**Lipid profile of human prostate cancer cell lines**

Prostate cancer cell lines from a large encyclopedia of cancer cell lines were cultured untreated, in several different serum-supplemented media depending on the line. Lipids were extracted in isopropanol and quantified by reversed-phase LC-MS on a triple quadrupole in positive mode, using a targeted panel of glycerophospholipids, sphingomyelins, lysophospholipids, glycerolipids and cholesteryl esters.

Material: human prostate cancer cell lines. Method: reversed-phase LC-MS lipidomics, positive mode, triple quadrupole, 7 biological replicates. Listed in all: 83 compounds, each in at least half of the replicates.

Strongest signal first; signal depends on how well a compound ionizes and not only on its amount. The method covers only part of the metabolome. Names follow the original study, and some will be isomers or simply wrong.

PC 34:1; PC 32:1; SM 34:1;O2; PC 36:1; PC 36:2; PC 34:2; SM 40:1;O2; PC 32:0; PC 36:4; SM with a 24:1 acyl chain; PC 38:2; PC 38:5; PC 36:3; PC 38:4; PC 38:6; SM with a 22:1 acyl chain; TG 52:2; SM 34:2;O2; LPC 16:0; TG 50:1; PC 32:2; SM with a 14:0 acyl chain; TG 54:2; TG 52:1.
CE 18:1; LPC 18:0; TG 50:2; SM with a 24:0 acyl chain; TG 54:3; LPC 20:4; SM with a 18:0 acyl chain; TG 52:3; CE 20:4; TG 54:4; TG 48:1; LPC 20:3; LPC 18:1; TG 56:3; TG 54:5; TG 56:5; CE 18:2; TG 56:6; TG 56:8; TG 54:6; SM with a 18:1 acyl chain; CE 22:6; TG 56:4; PC 34:4.
TG 56:7; TG 48:2; TG 52:4; TG 48:0; DG 34:1; TG 58:6; TG 56:2; TG 46:1; TG 50:3; PC 34:3; CE 16:1; LPE 18:0; PC 40:6; DG 34:2; TG 54:1; TG 50:0; TG 58:7; CE 16:0; DG 36:1; CE 20:5; TG 54:7; TG 52:5; LPE 22:6; TG 58:8.
TG 46:0; TG 46:2; CE 20:3; LPE 18:1; DG 36:2; LPC 22:6; CE 18:0; LPE 16:0; CE 18:3; LPC 16:1; CE 14:0.

PC 34:1 leads, with PC 32:1 and SM 34:1;O2 next, a pattern dominated by saturated and monounsaturated chains. The lines were grown in different base media and serum levels, which can shift lipid composition independently of tissue origin.